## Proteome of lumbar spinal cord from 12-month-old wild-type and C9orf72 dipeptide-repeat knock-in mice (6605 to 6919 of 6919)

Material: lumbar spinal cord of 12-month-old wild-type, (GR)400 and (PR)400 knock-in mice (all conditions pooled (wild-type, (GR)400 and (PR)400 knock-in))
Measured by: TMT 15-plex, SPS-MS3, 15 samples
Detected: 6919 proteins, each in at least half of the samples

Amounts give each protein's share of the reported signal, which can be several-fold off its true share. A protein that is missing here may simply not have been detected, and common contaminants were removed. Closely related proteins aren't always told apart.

Csf1r (Macrophage colony-stimulating factor 1 receptor) [P09581]: 1.6 ppm; Sntg1 (Gamma-1-syntrophin) [Q925E1]: 1.6 ppm; Gpr107 (Protein GPR107) [Q8BUV8]: 1.6 ppm; Dnph1 (5-hydroxymethyl-dUMP N-hydrolase) [Q80VJ3]: 1.6 ppm; Fmo5 (Flavin-containing monooxygenase 5) [P97872]: 1.6 ppm; Med30 (Mediator of RNA polymerase II transcription subunit 30) [Q9CQI9]: 1.6 ppm; Prkd1/Prkd3 (Serine/threonine-protein kinase D1) [Q62101]: 1.5 ppm; Rdh12 (Retinol dehydrogenase 12) [Q8BYK4]: 1.5 ppm; Fut11 (GDP-fucose protein O-fucosyltransferase 4) [Q8BHC9]: 1.5 ppm; Dph5 (Diphthine methyl ester synthase) [Q9CWQ0]: 1.5 ppm; Tdp2 (Tyrosyl-DNA phosphodiesterase 2) [Q9JJX7]: 1.5 ppm; Gfra3 (GDNF family receptor alpha-3) [O35118]: 1.5 ppm; Shmt1 (Serine hydroxymethyltransferase, cytosolic) [P50431]: 1.5 ppm; Akap13 (A-kinase anchor protein 13) [E9Q394]: 1.5 ppm; Hgsnat (Heparan-alpha-glucosaminide N-acetyltransferase) [Q3UDW8]: 1.5 ppm; Smg9 (Nonsense-mediated mRNA decay factor SMG9) [Q9DB90]: 1.5 ppm; Lrrk2 (Leucine-rich repeat serine/threonine-protein kinase 2) [Q5S006]: 1.5 ppm; Ddx27 (Probable ATP-dependent RNA helicase DDX27) [Q921N6]: 1.5 ppm; Suco (SUN domain-containing ossification factor) [Q8C341]: 1.5 ppm.
Dbndd1 (Dysbindin domain-containing protein 1) [Q9CZ00]: 1.5 ppm; Erbb3 (Receptor tyrosine-protein kinase erbB-3) [Q61526]: 1.5 ppm; Mab21l2/Mab21l1 (Protein mab-21-like 2) [Q8BPP1]: 1.5 ppm; Ddx56 (Probable ATP-dependent RNA helicase DDX56) [Q9D0R4]: 1.5 ppm; Neu4 (Sialidase-4) [Q8BZL1]: 1.5 ppm; Tango6 (Transport and Golgi organization protein 6 homolog) [Q8C3S2]: 1.5 ppm; Ift88 (Intraflagellar transport protein 88 homolog) [Q61371]: 1.5 ppm; Q80X32 (UPF0461 protein C5orf24 homolog): 1.5 ppm; Abcd4 (Lysosomal cobalamin transporter ABCD4) [O89016]: 1.5 ppm; Tmem132a (Transmembrane protein 132A) [Q922P8]: 1.5 ppm; Trmt10c (tRNA methyltransferase 10 homolog C) [Q3UFY8]: 1.5 ppm; Obp1b (Odorant-binding protein 1b) [A2AEP0]: 1.5 ppm; Cep104 (Centrosomal protein of 104 kDa) [Q80V31]: 1.5 ppm; Lztr1 (Leucine-zipper-like transcriptional regulator 1) [Q9CQ33]: 1.5 ppm; Ankrd13c (Ankyrin repeat domain-containing protein 13C) [Q3UX43]: 1.5 ppm; Lrrc4c (Leucine-rich repeat-containing protein 4C) [Q8C031]: 1.5 ppm; Sync (Syncoilin) [Q9EPM5]: 1.5 ppm; Vma12 (Vacuolar ATPase assembly protein VMA12) [Q5SYH2]: 1.5 ppm; Prrt1 (Proline-rich transmembrane protein 1) [O35449]: 1.5 ppm.
Uqcc3 (Ubiquinol-cytochrome-c reductase complex assembly factor 3) [Q8K2T4]: 1.4 ppm; Entpd4 (Ectonucleoside triphosphate diphosphohydrolase 4) [Q9DBT4]: 1.4 ppm; Abcc9 (ATP-binding cassette sub-family C member 9) [P70170]: 1.4 ppm; Ube2e2/Ube2e1/Ube2e3 (Ubiquitin-conjugating enzyme E2 E2) [Q91W82]: 1.4 ppm; Ints6 (Integrator complex subunit 6) [Q6PCM2]: 1.4 ppm; Eid2 (EP300-interacting inhibitor of differentiation 2) [Q6X7S9]: 1.4 ppm; Ptprc (Receptor-type tyrosine-protein phosphatase C) [P06800]: 1.4 ppm; Nek4 (Serine/threonine-protein kinase Nek4) [Q9Z1J2]: 1.4 ppm; Ing1 (Inhibitor of growth protein 1) [Q9QXV3]: 1.4 ppm; Zfp37 (Zinc finger protein 37) [P17141]: 1.4 ppm; Echdc3 (Enoyl-CoA hydratase domain-containing protein 3, mitochondrial) [Q9D7J9]: 1.4 ppm; Toe1 (Target of EGR1 protein 1) [Q9D2E2]: 1.4 ppm; Lrrc58 (Leucine-rich repeat-containing protein 58) [Q3UGP9]: 1.4 ppm; Sema3b/Sema3a (Semaphorin-3B) [Q62177]: 1.4 ppm; Arhgef28 (Rho guanine nucleotide exchange factor 28) [P97433]: 1.4 ppm; Zbtb7a (Zinc finger and BTB domain-containing protein 7A) [O88939]: 1.4 ppm; Tm2d2 (TM2 domain-containing protein 2) [Q8R0I4]: 1.4 ppm; Prpf40b (Pre-mRNA-processing factor 40 homolog B) [Q80W14]: 1.4 ppm; Tor3a (Torsin-3A) [Q9ER38]: 1.4 ppm.
Jmjd7 (Bifunctional peptidase and (3S)-lysyl hydroxylase Jmjd7) [P0C872]: 1.4 ppm; Camta2 (Calmodulin-binding transcription activator 2) [Q80Y50]: 1.4 ppm; Znf592 (Zinc finger protein 592) [Q8BHZ4]: 1.4 ppm; Pus7 (Pseudouridylate synthase 7 homolog) [Q91VU7]: 1.4 ppm; Klhl9 (Kelch-like protein 9) [Q6ZPT1]: 1.4 ppm; Adamts4 (A disintegrin and metalloproteinase with thrombospondin motifs 4) [Q8BNJ2]: 1.4 ppm; Ece2/Eef1akmt4-Ece2 (Endothelin-converting enzyme 2) [B2RQR8]: 1.4 ppm; Bmp2k (BMP-2-inducible protein kinase) [Q91Z96]: 1.4 ppm; Klhl26 (Kelch-like protein 26) [Q8BGY4]: 1.4 ppm; Pwwp3a (PWWP domain-containing DNA repair factor 3A) [Q6DID5]: 1.4 ppm; P06330 (Ig heavy chain V region AC38 205.12): 1.4 ppm; Mcl1 (Induced myeloid leukemia cell differentiation protein Mcl-1 homolog) [P97287]: 1.4 ppm; Prpf39 (Pre-mRNA-processing factor 39) [Q8K2Z2]: 1.4 ppm; Lrrc75a (Leucine-rich repeat-containing protein 75A) [Q7TSF4]: 1.3 ppm; Ano4 (Anoctamin-4) [Q8C5H1]: 1.3 ppm; Rnd3 (Rho-related GTP-binding protein RhoE) [P61588]: 1.3 ppm; Rtn4rl2 (Reticulon-4 receptor-like 2) [Q7M6Z0]: 1.3 ppm; Rusc1 (AP-4 complex accessory subunit RUSC1) [Q8BG26]: 1.3 ppm; Gpatch8 (G patch domain-containing protein 8) [A2A6A1]: 1.3 ppm.
Myl9 (Myosin regulatory light polypeptide 9) [Q9CQ19]: 1.3 ppm; Mid2 (Probable E3 ubiquitin-protein ligase MID2) [Q9QUS6]: 1.3 ppm; Slc35f3 (Solute carrier family 35 member F3) [Q1LZI2]: 1.3 ppm; Cox16 (Cytochrome c oxidase assembly protein COX16 homolog, mitochondrial) [Q9CR63]: 1.3 ppm; Riok3 (Serine/threonine-protein kinase RIO3) [Q9DBU3]: 1.3 ppm; Shisa9 (Protein shisa-9) [Q9CZN4]: 1.3 ppm; Epha5 (Ephrin type-A receptor 5) [Q60629]: 1.3 ppm; Pyroxd1 (Pyridine nucleotide-disulfide oxidoreductase domain-containing protein 1) [Q3TMV7]: 1.3 ppm; Josd2 (Josephin-2) [Q9CR30]: 1.3 ppm; Chml (Rab proteins geranylgeranyltransferase component A 2) [Q9QZD5]: 1.3 ppm; Mrpl18 (Large ribosomal subunit protein uL18m) [Q9CQL5]: 1.3 ppm; Nmes1 (Normal mucosa of esophagus-specific gene 1 protein) [Q810Q5]: 1.3 ppm; Cd163 (Scavenger receptor cysteine-rich type 1 protein M130) [Q2VLH6]: 1.3 ppm; Prkdc (DNA-dependent protein kinase catalytic subunit) [P97313]: 1.2 ppm; Esf1 (ESF1 homolog) [Q3V1V3]: 1.2 ppm; Polrmt (DNA-directed RNA polymerase, mitochondrial) [Q8BKF1]: 1.2 ppm; Wapl (Wings apart-like protein homolog) [Q65Z40]: 1.2 ppm; Tnni2 (Troponin I, fast skeletal muscle) [P13412]: 1.2 ppm; Ids (Iduronate 2-sulfatase) [Q08890]: 1.2 ppm.
Tmem145 (Transmembrane protein 145) [Q8C4U2]: 1.2 ppm; Cep43 (Centrosomal protein 43) [Q66JX5]: 1.2 ppm; Chuk (Inhibitor of nuclear factor kappa-B kinase subunit alpha) [Q60680]: 1.2 ppm; Tmem184b (Transmembrane protein 184B) [Q8BG09]: 1.2 ppm; Man1a2 (Mannosyl-oligosaccharide 1,2-alpha-mannosidase IB) [P39098]: 1.2 ppm; Apoc4 (Apolipoprotein C-IV) [Q61268]: 1.2 ppm; Paf1 (RNA polymerase II-associated factor 1 homolog) [Q8K2T8]: 1.2 ppm; Nol6 (Nucleolar protein 6) [Q8R5K4]: 1.2 ppm; Trim16 (Tripartite motif-containing protein 16) [Q99PP9]: 1.2 ppm; Pgghg (Protein-glucosylgalactosylhydroxylysine glucosidase) [Q8BP56]: 1.2 ppm; Rab43 (Ras-related protein Rab-43) [Q8CG50]: 1.2 ppm; Slc22a17 (Solute carrier family 22 member 17) [Q9D9E0]: 1.2 ppm; Slitrk5 (SLIT and NTRK-like protein 5) [Q810B7]: 1.2 ppm; Polr3b (DNA-directed RNA polymerase III subunit RPC2) [P59470]: 1.2 ppm; Samd9l (Sterile alpha motif domain-containing protein 9-like) [Q69Z37]: 1.2 ppm; Dvl3/Dvl2 (Segment polarity protein dishevelled homolog DVL-3) [Q61062]: 1.2 ppm; Zdhhc14 (Palmitoyltransferase ZDHHC14) [Q8BQQ1]: 1.2 ppm; Ephb3 (Ephrin type-B receptor 3) [P54754]: 1.2 ppm; Rcbtb1 (RCC1 and BTB domain-containing protein 1) [Q6NXM2]: 1.2 ppm.
Gatc (Glutamyl-tRNA(Gln) amidotransferase subunit C, mitochondrial) [Q8CBY0]: 1.1 ppm; Ess2 (Splicing factor ESS-2 homolog) [O70279]: 1.1 ppm; Mocos (Molybdenum cofactor sulfurase) [Q14CH1]: 1.1 ppm; Fhip1b (FHF complex subunit HOOK-interacting protein 1B) [Q3U2I3]: 1.1 ppm; Speg (Striated muscle-specific serine/threonine-protein kinase) [Q62407]: 1.1 ppm; Scnm1 (Sodium channel modifier 1) [Q8K136]: 1.1 ppm; Slco1c1 (Solute carrier organic anion transporter family member 1C1) [Q9ERB5]: 1.1 ppm; Hira (Protein HIRA) [Q61666]: 1.1 ppm; Lrfn3 (Leucine-rich repeat and fibronectin type-III domain-containing protein 3) [Q8BLY3]: 1.1 ppm; Nup188 (Nucleoporin NUP188) [Q6ZQH8]: 1.1 ppm; C5 (Complement C5) [P06684]: 1.1 ppm; Pold2 (DNA polymerase delta subunit 2) [O35654]: 1.1 ppm; Nifk (MKI67 FHA domain-interacting nucleolar phosphoprotein) [Q91VE6]: 1.1 ppm; Arpp21 (cAMP-regulated phosphoprotein 21) [Q9DCB4]: 1.1 ppm; Arhgap22 (Rho GTPase-activating protein 22) [Q8BL80]: 1.1 ppm; Ncf1 (Neutrophil cytosol factor 1) [Q09014]: 1.1 ppm; Slc30a10 (Calcium/manganese antiporter SLC30A10) [Q3UVU3]: 1.1 ppm; Casq1 (Calsequestrin-1) [O09165]: 1.1 ppm; Gabrb2 (Gamma-aminobutyric acid receptor subunit beta-2) [P63137]: 1.1 ppm.
Cdh7 (Cadherin-7) [Q8BM92]: 1.1 ppm; Gtpbp8 (GTP-binding protein 8) [Q9CY28]: 1.1 ppm; Grwd1 (Glutamate-rich WD repeat-containing protein 1) [Q810D6]: 1.1 ppm; P2ry1 (P2Y purinoceptor 1) [P49650]: 1.1 ppm; Ahctf1 (Protein ELYS) [Q8CJF7]: 1.1 ppm; Uhrf2 (E3 ubiquitin-protein ligase UHRF2) [Q7TMI3]: 1.1 ppm; Ripk1 (Receptor-interacting serine/threonine-protein kinase 1) [Q60855]: 1.1 ppm; Nol4/Nol4l (Nucleolar protein 4) [P60954]: 1.1 ppm; Sp1 (Transcription factor Sp1) [O89090]: 1.1 ppm; Angel1 (Protein angel homolog 1) [Q8VCU0]: 1.1 ppm; Dact3 (Dapper homolog 3) [Q0PHV7]: 1.1 ppm; Brat1 (Integrator complex assembly factor BRAT1) [Q8C3R1]: 1.1 ppm; Olig2 (Oligodendrocyte transcription factor 2) [Q9EQW6]: 1 ppm; Acot6 (Acyl-coenzyme A thioesterase 6) [Q32Q92]: 1 ppm; Arl13b (ADP-ribosylation factor-like protein 13B) [Q640N2]: 1 ppm; Slc24a4 (Sodium/potassium/calcium exchanger 4) [Q8CGQ8]: 1 ppm; Sin3b (Paired amphipathic helix protein Sin3b) [Q62141]: 1 ppm; Ccser2 (Serine-rich coiled-coil domain-containing protein 2) [Q3UHI0]: 1 ppm; Chrnb2 (Neuronal acetylcholine receptor subunit beta-2) [Q9ERK7]: 1 ppm.
Sh3bp5 (SH3 domain-binding protein 5) [Q9Z131]: 1 ppm; Oprm1 (Mu-type opioid receptor) [P42866]: 0.99 ppm; Heatr3 (HEAT repeat-containing protein 3) [Q8BQM4]: 0.99 ppm; Frmpd1 (FERM and PDZ domain-containing protein 1) [A2AKB4]: 0.99 ppm; Fra10ac1 (Protein FRA10AC1 homolog) [Q8BP78]: 0.98 ppm; Gpn2 (GPN-loop GTPase 2) [Q8VEJ1]: 0.97 ppm; Cyp7b1 (Cytochrome P450 7B1) [Q60991]: 0.97 ppm; Nuak1 (NUAK family SNF1-like kinase 1) [Q641K5]: 0.97 ppm; Vcpkmt (Protein N-lysine methyltransferase METTL21D) [Q8C436]: 0.97 ppm; Zfand6 (AN1-type zinc finger protein 6) [Q9DCH6]: 0.96 ppm; Mettl15 (12S rRNA N(4)-cytidine methyltransferase METTL15) [Q9DCL4]: 0.95 ppm; Ptcd1 (Pentatricopeptide repeat-containing protein 1, mitochondrial) [Q8C2E4]: 0.95 ppm; Spg11 (Spatacsin) [Q3UHA3]: 0.95 ppm; Sp100/Csprs (Nuclear autoantigen Sp-100) [O35892]: 0.94 ppm; Hook1 (Protein Hook homolog 1) [Q8BIL5]: 0.94 ppm; Dennd1b (DENN domain-containing protein 1B) [Q3U1T9]: 0.93 ppm; Cdk4 (Cyclin-dependent kinase 4) [P30285]: 0.93 ppm; Cxxc5 (CXXC-type zinc finger protein 5) [Q91WA4]: 0.93 ppm; Dph7 (Diphthine methyltransferase) [Q9CYU6]: 0.91 ppm.
Peg3 (Paternally-expressed gene 3 protein) [Q3URU2]: 0.91 ppm; Nkd1 (Protein naked cuticle homolog 1) [Q99MH6]: 0.91 ppm; Tyw1 (S-adenosyl-L-methionine-dependent tRNA 4-demethylwyosine synthase TYW1) [Q8BJM7]: 0.91 ppm; Smarcc1 (SWI/SNF complex subunit SMARCC1) [P97496]: 0.9 ppm; Lix1l (LIX1-like protein) [Q8BQ89]: 0.9 ppm; Tbc1d12 (TBC1 domain family member 12) [Q6A039]: 0.89 ppm; Nalcn (Sodium leak channel NALCN) [Q8BXR5]: 0.88 ppm; Arhgef37 (Rho guanine nucleotide exchange factor 37) [A1IGU4]: 0.87 ppm; Dis3l (DIS3-like exonuclease 1) [Q8C0S1]: 0.87 ppm; Gimap3 (GTPase IMAP family member 3) [Q99MI6]: 0.86 ppm; Ntn1 (Netrin-1) [O09118]: 0.86 ppm; Ildr2 (Immunoglobulin-like domain-containing receptor 2) [B5TVM2]: 0.86 ppm; Pcnx3 (Pecanex-like protein 3) [Q8VI59]: 0.86 ppm; Nipbl (Nipped-B-like protein) [Q6KCD5]: 0.86 ppm; Cuedc1 (CUE domain-containing protein 1) [Q8R3V6]: 0.85 ppm; Celf6 (CUGBP Elav-like family member 6) [Q7TN33]: 0.85 ppm; Cabp1 (Calcium-binding protein 1) [Q9JLK7]: 0.85 ppm; Cables1 (CDK5 and ABL1 enzyme substrate 1) [Q9ESJ1]: 0.84 ppm; Cox10 (Protoheme IX farnesyltransferase, mitochondrial) [Q8CFY5]: 0.84 ppm.
Kalrn (Kalirin) [A2CG49]: 0.83 ppm; Tekt1 (Tektin-1) [Q9DAJ2]: 0.83 ppm; Rnf220 (E3 ubiquitin-protein ligase Rnf220) [Q6PDX6]: 0.82 ppm; Stat6 (Signal transducer and transcription activator 6) [P52633]: 0.82 ppm; Mrm3 (rRNA methyltransferase 3, mitochondrial) [Q5ND52]: 0.82 ppm; Trrap (Transformation/transcription domain-associated protein) [Q80YV3]: 0.82 ppm; Rrp9 (U3 small nucleolar RNA-interacting protein 2) [Q91WM3]: 0.81 ppm; Rusc2 (AP-4 complex accessory subunit RUSC2) [Q80U22]: 0.81 ppm; Ints7 (Integrator complex subunit 7) [Q7TQK1]: 0.81 ppm; Mettl16 (RNA N(6)-adenosine-methyltransferase METTL16) [Q9CQG2]: 0.8 ppm; Cblb (E3 ubiquitin-protein ligase CBL-B) [Q3TTA7]: 0.8 ppm; Mbd2 (Methyl-CpG-binding domain protein 2) [Q9Z2E1]: 0.79 ppm; Letm2 (LETM1 domain-containing protein LETM2, mitochondrial) [Q7TNU7]: 0.79 ppm; Cluap1 (Clusterin-associated protein 1) [Q8R3P7]: 0.79 ppm; Bloc1s4 (Biogenesis of lysosome-related organelles complex 1 subunit 4) [Q8VED2]: 0.78 ppm; Lrrc14 (Leucine-rich repeat-containing protein 14) [Q8VC16]: 0.77 ppm; Rfc1 (Replication factor C subunit 1) [P35601]: 0.77 ppm; Afap1l1 (Actin filament-associated protein 1-like 1) [Q8BZI0]: 0.75 ppm; Pex10 (Peroxisome biogenesis factor 10) [B1AUE5]: 0.75 ppm.
Myh8 (Myosin-8) [P13542]: 0.75 ppm; Prkn (E3 ubiquitin-protein ligase parkin) [Q9WVS6]: 0.75 ppm; Dnaaf5 (Dynein axonemal assembly factor 5) [B9EJR8]: 0.74 ppm; Sh3tc2 (SH3 domain and tetratricopeptide repeat-containing protein 2) [Q80VA5]: 0.74 ppm; Trim65 (E3 ubiquitin-protein ligase TRIM65) [Q8BFW4]: 0.73 ppm; Dnajc4 (DnaJ homolog subfamily C member 4) [Q9D844]: 0.73 ppm; Adamtsl4 (ADAMTS-like protein 4) [Q80T21]: 0.73 ppm; Sde2 (Splicing regulator SDE2) [Q8K1J5]: 0.73 ppm; Rxrb/Rxra (Retinoic acid receptor RXR-beta) [P28704]: 0.73 ppm; Ptpn2 (Tyrosine-protein phosphatase non-receptor type 2) [Q06180]: 0.72 ppm; Trmt44 (Probable tRNA (uracil-O(2)-)-methyltransferase) [Q9D2Q2]: 0.72 ppm; Ift70a2/Ift70b/Ift70a1 (Intraflagellar transport protein 70A2) [A2AKQ8]: 0.72 ppm; Efemp2 (EGF-containing fibulin-like extracellular matrix protein 2) [Q9WVJ9]: 0.71 ppm; Mex3d/Mex3b/Mex3c (RNA-binding protein MEX3D) [Q3UE17]: 0.71 ppm; Eef2k (Eukaryotic elongation factor 2 kinase) [O08796]: 0.71 ppm; Cnep1r1 (Nuclear envelope phosphatase-regulatory subunit 1) [Q3UJ81]: 0.7 ppm; Vrk3 (Serine/threonine-protein kinase VRK3) [Q8K3G5]: 0.7 ppm; Kmt2a (Histone-lysine N-methyltransferase 2A) [P55200]: 0.68 ppm; Flywch2 (FLYWCH family member 2) [Q9CQE9]: 0.68 ppm.
Wnt6 (Protein Wnt-6) [P22727]: 0.68 ppm; Amn1 (Protein AMN1 homolog) [B8JKV0]: 0.67 ppm; Cryba2 (Beta-crystallin A2) [Q9JJV1]: 0.67 ppm; Aebp1 (Adipocyte enhancer-binding protein 1) [Q640N1]: 0.66 ppm; Mrm1 (rRNA methyltransferase 1, mitochondrial) [Q99J25]: 0.66 ppm; Men1 (Menin) [O88559]: 0.66 ppm; Scin (Scinderin) [Q60604]: 0.66 ppm; Srsf12 (Serine/arginine-rich splicing factor 12) [Q8C8K3]: 0.66 ppm; Qsox1 (Sulfhydryl oxidase 1) [Q8BND5]: 0.65 ppm; Cerk (Ceramide kinase) [Q8K4Q7]: 0.65 ppm; Xpc (DNA repair protein complementing XP-C cells homolog) [P51612]: 0.64 ppm; Gfod2 (Glucose-fructose oxidoreductase domain-containing protein 2) [Q9CYH5]: 0.63 ppm; COA4 (Cytochrome c oxidase assembly factor 4 homolog, mitochondrial) [Q8BT51]: 0.63 ppm; Lsm3 (U6 snRNA-associated Sm-like protein LSm3) [P62311]: 0.62 ppm; Ctdspl2 (CTD small phosphatase-like protein 2) [Q8BG15]: 0.61 ppm; Fhod1 (FH1/FH2 domain-containing protein 1) [Q6P9Q4]: 0.6 ppm; Nadsyn1 (Glutamine-dependent NAD(+) synthetase) [Q711T7]: 0.59 ppm; Ptprk (Receptor-type tyrosine-protein phosphatase kappa) [P35822]: 0.59 ppm; Tada1 (Transcriptional adapter 1) [Q99LM9]: 0.59 ppm.
Abcb6 (ATP-binding cassette sub-family B member 6) [Q9DC29]: 0.57 ppm; Glce (D-glucuronyl C5-epimerase) [Q9EPS3]: 0.57 ppm; Cacfd1 (Calcium channel flower homolog) [Q8BG21]: 0.56 ppm; Plat (Tissue-type plasminogen activator) [P11214]: 0.56 ppm; Tmem165 (Putative divalent cation/proton antiporter TMEM165) [P52875]: 0.55 ppm; Plxnd1 (Plexin-D1) [Q3UH93]: 0.54 ppm; Ccdc102a (Coiled-coil domain-containing protein 102A) [Q3TMW1]: 0.54 ppm; Tab2 (TGF-beta-activated kinase 1 and MAP3K7-binding protein 2) [Q99K90]: 0.52 ppm; Pde8b (High affinity cAMP-specific and IBMX-insensitive 3',5'-cyclic phosphodiesterase 8B) [E9Q4S1]: 0.52 ppm; Nfatc2ip (NFATC2-interacting protein) [O09130]: 0.52 ppm; Tada3 (Transcriptional adapter 3) [Q8R0L9]: 0.51 ppm; Cfd (Complement factor D) [P03953]: 0.51 ppm; Spns2 (Sphingosine-1-phosphate transporter SPNS2) [Q91VM4]: 0.5 ppm; Znf24 (Zinc finger protein 24) [Q91VN1]: 0.5 ppm; Pias1/Pias2 (E3 SUMO-protein ligase PIAS1) [O88907]: 0.49 ppm; Epha7 (Ephrin type-A receptor 7) [Q61772]: 0.48 ppm; Sec22a (Vesicle-trafficking protein SEC22a) [Q8BH47]: 0.48 ppm; Lrp11 (Low-density lipoprotein receptor-related protein 11) [Q8CB67]: 0.48 ppm; Ecel1 (Endothelin-converting enzyme-like 1) [Q9JMI0]: 0.47 ppm.
Sh2b2 (SH2B adapter protein 2) [Q9JID9]: 0.47 ppm; Slc30a7 (Zinc transporter 7) [Q9JKN1]: 0.46 ppm; Cacnb2 (Voltage-dependent L-type calcium channel subunit beta-2) [Q8CC27]: 0.45 ppm; Q8K1L6 (Uncharacterized protein C16orf74 homolog): 0.44 ppm; Pmch (Pro-MCH) [P56942]: 0.44 ppm; Axin1 (Axin-1) [O35625]: 0.44 ppm; Ddx54 (ATP-dependent RNA helicase DDX54) [Q8K4L0]: 0.43 ppm; Cpne7 (Copine-7) [Q0VE82]: 0.43 ppm; Mob3a (MOB kinase activator 3A) [Q8BSU7]: 0.43 ppm; Siglec1 (Sialoadhesin) [Q62230]: 0.42 ppm; Pcnx1 (Pecanex-like protein 1) [Q9QYC1]: 0.42 ppm; Igfbp2 (Insulin-like growth factor-binding protein 2) [P47877]: 0.41 ppm; Thoc7 (THO complex subunit 7 homolog) [Q7TMY4]: 0.4 ppm; Lrp6 (Low-density lipoprotein receptor-related protein 6) [O88572]: 0.4 ppm; Carnmt1 (Carnosine N-methyltransferase) [Q80UY1]: 0.39 ppm; Fbxo25 (F-box only protein 25) [Q9D2Y6]: 0.39 ppm; Htr1a (5-hydroxytryptamine receptor 1A) [Q64264]: 0.39 ppm; Ltbp4 (Latent-transforming growth factor beta-binding protein 4) [Q8K4G1]: 0.38 ppm; Caap1 (Caspase activity and apoptosis inhibitor 1) [Q8VDY9]: 0.37 ppm.
Tlr2 (Toll-like receptor 2) [Q9QUN7]: 0.36 ppm; Adora1 (Adenosine receptor A1) [Q60612]: 0.36 ppm; Acvr1b/Acvr1c/Tgfbr1 (Activin receptor type-1B) [Q61271]: 0.35 ppm; Rab11fip1 (Rab11 family-interacting protein 1) [Q9D620]: 0.34 ppm; Fam13a (Protein FAM13A) [Q8BGI4]: 0.34 ppm; Arl10 (ADP-ribosylation factor-like protein 10) [Q9QXJ4]: 0.33 ppm; Bcl11a (BCL11 transcription factor A) [Q9QYE3]: 0.33 ppm; Bccip (BRCA2 and CDKN1A-interacting protein) [Q9CWI3]: 0.33 ppm; Spred2 (Sprouty-related, EVH1 domain-containing protein 2) [Q924S7]: 0.32 ppm; Nell2 (Protein kinase C-binding protein NELL2) [Q61220]: 0.32 ppm; Ehmt2/Iqch (Histone-lysine N-methyltransferase EHMT2) [Q9Z148]: 0.31 ppm; Tlr1/Tlr6 (Toll-like receptor 1) [Q9EPQ1]: 0.31 ppm, found in 13 of 15; Obp1a (Odorant-binding protein 1a) [Q9D3H2]: 0.3 ppm; Wscd1 (Sialate:O-sulfotransferase 1) [Q80XH4]: 0.28 ppm; Bcor (BCL-6 corepressor) [Q8CGN4]: 0.28 ppm; Dock2 (Dedicator of cytokinesis protein 2) [Q8C3J5]: 0.26 ppm; Tmem256 (Transmembrane protein 256) [Q5F285]: 0.26 ppm; Tomm6 (Mitochondrial import receptor subunit TOM6 homolog) [Q9CQN3]: 0.24 ppm; Hoxc8 (Homeobox protein Hox-C8) [P09025]: 0.24 ppm.
Insyn1 (Inhibitory synaptic factor 1) [Q8CD60]: 0.23 ppm; Nmnat1 (Nicotinamide/nicotinic acid mononucleotide adenylyltransferase 1) [Q9EPA7]: 0.22 ppm; Keap1 (Kelch-like ECH-associated protein 1) [Q9Z2X8]: 0.2 ppm; Sp110 (Sp110 nuclear body protein) [Q8BVK9]: 0.17 ppm; Ifih1 (Interferon-induced helicase C domain-containing protein 1) [Q8R5F7]: 0.17 ppm, found in 14 of 15; Srebf2 (Sterol regulatory element-binding protein 2) [Q3U1N2]: 0.16 ppm; Setd1a (Histone-lysine N-methyltransferase SETD1A) [E9PYH6]: 0.13 ppm; Zdbf2 (DBF4-type zinc finger-containing protein 2 homolog) [Q5SS00]: 0.11 ppm, found in 13 of 15; Dnaaf2 (Protein kintoun) [Q8BPI1]: 0.1 ppm, found in 13 of 15; Tex10 (Testis-expressed protein 10) [Q3URQ0]: 0.072 ppm, found in 10 of 15; Poc5 (Centrosomal protein POC5) [Q9DBS8]: 0.039 ppm, found in 9 of 15.